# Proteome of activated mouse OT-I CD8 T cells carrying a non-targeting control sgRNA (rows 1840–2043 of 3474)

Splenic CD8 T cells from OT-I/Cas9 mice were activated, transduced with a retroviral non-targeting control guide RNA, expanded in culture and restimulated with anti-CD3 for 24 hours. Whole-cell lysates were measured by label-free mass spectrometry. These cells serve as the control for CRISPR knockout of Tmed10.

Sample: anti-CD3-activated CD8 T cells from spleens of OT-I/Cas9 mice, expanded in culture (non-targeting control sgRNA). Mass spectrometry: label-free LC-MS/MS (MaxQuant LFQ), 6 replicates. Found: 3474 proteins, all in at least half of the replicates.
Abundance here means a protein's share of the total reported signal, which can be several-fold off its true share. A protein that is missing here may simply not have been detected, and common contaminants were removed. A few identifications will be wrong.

Nxf1 Nuclear RNA export factor 1; 63 ppm
Acbd3 Golgi resident protein GCP60; 63 ppm
Ndufc2 NADH dehydrogenase [ubiquinone] 1 subunit C2; 63 ppm
Skap1 Src kinase-associated phosphoprotein 1; 63 ppm
Vps28 Vacuolar protein sorting-associated protein 28 homolog; 63 ppm
Tubb2b Tubulin beta-2B chain; 63 ppm
Mrpl24 Large ribosomal subunit protein uL24m; 63 ppm
Mrps35 Small ribosomal subunit protein mS35; 63 ppm
Ccnt1 Cyclin-T1; 63 ppm
Cggbp1 CGG triplet repeat-binding protein 1; 63 ppm
Mbd2 Methyl-CpG-binding domain protein 2; 63 ppm
Cst7 Cystatin-F; 62 ppm
Psme3ip1 PSME3-interacting protein; 62 ppm
Sh2d2a SH2 domain-containing protein 2A; 62 ppm
Gfpt1 Glutamine--fructose-6-phosphate aminotransferase [isomerizing] 1; 62 ppm
Exosc10 Exosome complex component 10; 62 ppm
Wdr46 WD repeat-containing protein 46; 62 ppm
Emsy BRCA2-interacting transcriptional repressor EMSY; 62 ppm
LRWD1 Leucine-rich repeat and WD repeat-containing protein 1; 62 ppm
Glyr1 Cytokine-like nuclear factor N-PAC; 62 ppm
Rnpep Aminopeptidase B; 62 ppm
Exosc5 Exosome complex component RRP46; 62 ppm
Rbck1 RanBP-type and C3HC4-type zinc finger-containing protein 1; 62 ppm
Dnm1l Dynamin-1-like protein; 62 ppm
Mrps6 Small ribosomal subunit protein bS6m; 62 ppm
Slk STE20-like serine/threonine-protein kinase; 62 ppm
Ppp1r8 Nuclear inhibitor of protein phosphatase 1; 62 ppm
Fmr1 Fragile X messenger ribonucleoprotein 1; 62 ppm
Fam98b Protein FAM98B; 62 ppm
Rfc5 Replication factor C subunit 5; 62 ppm
Exosc1 Exosome complex component CSL4; 61 ppm
Ppp4r3b Serine/threonine-protein phosphatase 4 regulatory subunit 3B; 61 ppm
Utp15 U3 small nucleolar RNA-associated protein 15 homolog; 61 ppm
Thyn1 Thymocyte nuclear protein 1; 61 ppm
Vps35 Vacuolar protein sorting-associated protein 35; 61 ppm
Ppie Peptidyl-prolyl cis-trans isomerase E; 61 ppm
Uprt Uracil phosphoribosyltransferase homolog; 61 ppm
Isy1 Pre-mRNA-splicing factor ISY1 homolog; 61 ppm
Itch E3 ubiquitin-protein ligase Itchy; 61 ppm
Q9D7E4 UPF0449 protein C19orf25 homolog; 61 ppm
Sec16a Protein transport protein Sec16A; 61 ppm
Snx6 Sorting nexin-6; 61 ppm
Aldh3a2 Aldehyde dehydrogenase family 3 member A2; 61 ppm
Gtf2i General transcription factor II-I; 61 ppm
Dhrs1 Dehydrogenase/reductase SDR family member 1; 61 ppm
Cenpv Centromere protein V; 61 ppm
Sephs1 Selenide, water dikinase 1; 61 ppm
Ppan Suppressor of SWI4 1 homolog; 61 ppm
Tomm5 Mitochondrial import receptor subunit TOM5 homolog; 61 ppm
Cpne3 Copine-3; 61 ppm
Dcp1a mRNA-decapping enzyme 1A; 61 ppm
Pno1 RNA-binding protein PNO1; 60 ppm
Map7d1 MAP7 domain-containing protein 1; 60 ppm
Kpna1 Importin subunit alpha-5; 60 ppm
Wdr3 WD repeat-containing protein 3; 60 ppm
Ccs Copper chaperone for superoxide dismutase; 60 ppm
Fdxr NADPH:adrenodoxin oxidoreductase, mitochondrial; 60 ppm
Ctsz Cathepsin Z; 60 ppm
Agps Alkyldihydroxyacetonephosphate synthase, peroxisomal; 60 ppm
Arl3 ADP-ribosylation factor-like protein 3; 60 ppm
Kri1 Protein KRI1 homolog; 60 ppm
Ago2 Protein argonaute-2; 60 ppm
Mtch2 Mitochondrial carrier homolog 2; 60 ppm
Kif2a Kinesin-like protein KIF2A; 60 ppm
Lzic Protein LZIC; 60 ppm
Cdc73 Parafibromin; 60 ppm
Paat ATPase PAAT; 60 ppm
Txn2 Thioredoxin, mitochondrial; 59 ppm
Mrpl27 Large ribosomal subunit protein bL27m; 59 ppm
Acad9 Complex I assembly factor ACAD9, mitochondrial; 59 ppm
Gps1 COP9 signalosome complex subunit 1; 59 ppm
Mndal Myeloid cell nuclear differentiation antigen-like protein; 59 ppm
Dglucy D-glutamate cyclase, mitochondrial; 59 ppm
Slamf7 SLAM family member 7; 59 ppm
Mrpl46 Large ribosomal subunit protein mL46; 59 ppm
Exosc4 Exosome complex component RRP41; 59 ppm
Usp7 Ubiquitin carboxyl-terminal hydrolase 7; 59 ppm
Cops7b COP9 signalosome complex subunit 7b; 59 ppm
Pdlim2 PDZ and LIM domain protein 2; 59 ppm
Mrpl15 Large ribosomal subunit protein uL15m; 59 ppm
Mbd3 Methyl-CpG-binding domain protein 3; 59 ppm
Nploc4 Nuclear protein localization protein 4 homolog; 59 ppm
Rassf2 Ras association domain-containing protein 2; 59 ppm
Heatr3 HEAT repeat-containing protein 3; 59 ppm
Coro2a Coronin-2A; 59 ppm
Yy1 Transcriptional repressor protein YY1; 59 ppm
Stt3b Dolichyl-diphosphooligosaccharide--protein glycosyltransferase subunit STT3B; 59 ppm
Sec23a Protein transport protein Sec23A; 59 ppm
Mrps34 Small ribosomal subunit protein mS34; 59 ppm
Alkbh5 RNA demethylase ALKBH5; 59 ppm
Ap2a1 AP-2 complex subunit alpha-1; 59 ppm
Pycard Apoptosis-associated speck-like protein containing a CARD; 59 ppm
Rbbp6 E3 ubiquitin-protein ligase RBBP6; 58 ppm
Exosc9 Exosome complex component RRP45; 58 ppm
Emc8 ER membrane protein complex subunit 8; 58 ppm
Pc Pyruvate carboxylase, mitochondrial; 58 ppm
Nae1 NEDD8-activating enzyme E1 regulatory subunit; 58 ppm
Mrpl17 Large ribosomal subunit protein bL17m; 58 ppm
Rbm22 Pre-mRNA-splicing factor RBM22; 58 ppm
Vav1 Proto-oncogene vav; 58 ppm
Gtf3c5 General transcription factor 3C polypeptide 5; 58 ppm
Polr1g DNA-directed RNA polymerase I subunit RPA34; 58 ppm
Scly Selenocysteine lyase; 58 ppm
Ldlr Low-density lipoprotein receptor; 58 ppm
Inpp4b Type II inositol 3,4-bisphosphate 4-phosphatase; 58 ppm
Ciao2b Cytosolic iron-sulfur assembly component 2B; 58 ppm
Rock1 Rho-associated protein kinase 1; 58 ppm
Rbm42 RNA-binding protein 42; 58 ppm
Zmpste24 CAAX prenyl protease 1 homolog; 58 ppm
Exosc7 Exosome complex exonuclease RRP42; 58 ppm
Map4k1 Mitogen-activated protein kinase kinase kinase kinase 1; 58 ppm
Acsf2 Medium-chain acyl-CoA ligase ACSF2, mitochondrial; 58 ppm
Vps25 Vacuolar protein-sorting-associated protein 25; 58 ppm
Cdk9 Cyclin-dependent kinase 9; 58 ppm
Gyg1 Glycogenin-1; 58 ppm
F8a1 40-kDa huntingtin-associated protein; 58 ppm
Ppif Peptidyl-prolyl cis-trans isomerase F, mitochondrial; 58 ppm
Acadsb Short/branched chain specific acyl-CoA dehydrogenase, mitochondrial; 58 ppm
Spr Sepiapterin reductase; 58 ppm
Arf5 ADP-ribosylation factor 5; 57 ppm
Cc2d1b Coiled-coil and C2 domain-containing protein 1B; 57 ppm
Clpp ATP-dependent Clp protease proteolytic subunit, mitochondrial; 57 ppm
Git2 ARF GTPase-activating protein GIT2; 57 ppm
Tle3 Transducin-like enhancer protein 3; 57 ppm
Plcl2 Inactive phospholipase C-like protein 2; 57 ppm
Hdgfl2 Hepatoma-derived growth factor-related protein 2; 57 ppm
Isg20 Interferon-stimulated gene 20 kDa protein; 57 ppm
Rad50 DNA repair protein RAD50; 57 ppm
Sar1b Small COPII coat GTPase SAR1B; 57 ppm
Polr2i DNA-directed RNA polymerase II subunit RPB9; 57 ppm
Cd2bp2 CD2 antigen cytoplasmic tail-binding protein 2; 57 ppm
Wdr12 Ribosome biogenesis protein WDR12; 57 ppm
Gtf2e2 General transcription factor IIE subunit 2; 57 ppm
Phf6 PHD finger protein 6; 56 ppm
Tgtp1/Tgtp2 T-cell-specific guanine nucleotide triphosphate-binding protein 1; 56 ppm
Tmed5 Transmembrane emp24 domain-containing protein 5; 56 ppm
Il2rb Interleukin-2 receptor subunit beta; 56 ppm
Vps36 Vacuolar protein-sorting-associated protein 36; 56 ppm
Cers2 Ceramide synthase 2; 56 ppm
Ckap5 Cytoskeleton-associated protein 5; 56 ppm
Map2k2 Dual specificity mitogen-activated protein kinase kinase 2; 56 ppm
Lrrc40 Leucine-rich repeat-containing protein 40; 56 ppm
Riox2 Ribosomal oxygenase 2; 56 ppm
Dhx29 ATP-dependent RNA helicase DHX29; 56 ppm
Nemf Ribosome quality control complex subunit NEMF; 56 ppm
Isoc2a Isochorismatase domain-containing protein 2A; 56 ppm
Baz1a Bromodomain adjacent to zinc finger domain protein 1A; 56 ppm
Gys1 Glycogen [starch] synthase, muscle; 56 ppm
Dok2 Docking protein 2; 56 ppm
Cyb5r3 NADH-cytochrome b5 reductase 3; 56 ppm
Cnp 2',3'-cyclic-nucleotide 3'-phosphodiesterase; 56 ppm
Smap Small acidic protein; 55 ppm
Alcam CD166 antigen; 55 ppm
Lrch3 DISP complex protein LRCH3; 55 ppm
Flot1 Flotillin-1; 55 ppm
Cbl E3 ubiquitin-protein ligase CBL; 55 ppm
Jpt2 Jupiter microtubule associated homolog 2; 55 ppm
Igf2bp3 Insulin-like growth factor 2 mRNA-binding protein 3; 55 ppm
Gale UDP-glucose 4-epimerase; 55 ppm
Acadm Medium-chain specific acyl-CoA dehydrogenase, mitochondrial; 55 ppm
Dnajb4 DnaJ homolog subfamily B member 4; 55 ppm
Slc25a11 Mitochondrial 2-oxoglutarate/malate carrier protein; 55 ppm
Lsm4 U6 snRNA-associated Sm-like protein LSm4; 55 ppm
Iap IgE-binding protein; 55 ppm
Gucy2d Guanylate cyclase D; 55 ppm
Pelo Protein pelota homolog; 55 ppm
Map2k3 Dual specificity mitogen-activated protein kinase kinase 3; 55 ppm
Rpp30 Ribonuclease P protein subunit p30; 55 ppm
Kif15 Kinesin-like protein KIF15; 55 ppm
Gtf2b Transcription initiation factor IIB; 55 ppm
Synj2bp Synaptojanin-2-binding protein; 55 ppm
Rnf20 E3 ubiquitin-protein ligase BRE1A; 55 ppm
Mlkl Mixed lineage kinase domain-like protein; 55 ppm
Pitpnb Phosphatidylinositol transfer protein beta isoform; 55 ppm
Pus1 Pseudouridylate synthase 1 homolog; 54 ppm
Lamtor1 Ragulator complex protein LAMTOR1; 54 ppm
Apoo MICOS complex subunit Mic26; 54 ppm
Rnf114 E3 ubiquitin-protein ligase RNF114; 54 ppm
Serpinb1a Leukocyte elastase inhibitor A; 54 ppm
Mical1 [F-actin]-monooxygenase MICAL1; 54 ppm
Bst2 Bone marrow stromal antigen 2; 54 ppm
Rbm27 RNA-binding protein 27; 54 ppm
Cbx1 Chromobox protein homolog 1; 54 ppm
Rnf2 E3 ubiquitin-protein ligase RING2; 54 ppm
Tbl3 Transducin beta-like protein 3; 54 ppm
Ptk2b Protein-tyrosine kinase 2-beta; 54 ppm
Dsp Desmoplakin; 54 ppm
Ddrgk1 DDRGK domain-containing protein 1; 54 ppm
Foxk1 Forkhead box protein K1; 54 ppm
Rwdd1 RWD domain-containing protein 1; 54 ppm
Ctsb Cathepsin B; 54 ppm
Wdr75 WD repeat-containing protein 75; 54 ppm
Slc25a12 Electrogenic aspartate/glutamate antiporter SLC25A12, mitochondrial; 53 ppm
Tmx1 Thioredoxin-related transmembrane protein 1; 53 ppm
Sar1a Small COPII coat GTPase SAR1A; 53 ppm
Eml4 Echinoderm microtubule-associated protein-like 4; 53 ppm
Psmf1 Proteasome inhibitor PI31 subunit; 53 ppm
Ptpn7 Tyrosine-protein phosphatase non-receptor type 7; 53 ppm
Spag7 Sperm-associated antigen 7; 53 ppm
Usp9x Ubiquitin carboxyl-terminal hydrolase 9X; 53 ppm
Icam1 Intercellular adhesion molecule 1; 53 ppm
Rnaseh2a Ribonuclease H2 subunit A; 53 ppm
Hook3 Protein Hook homolog 3; 53 ppm
Rtn4 Reticulon-4; 53 ppm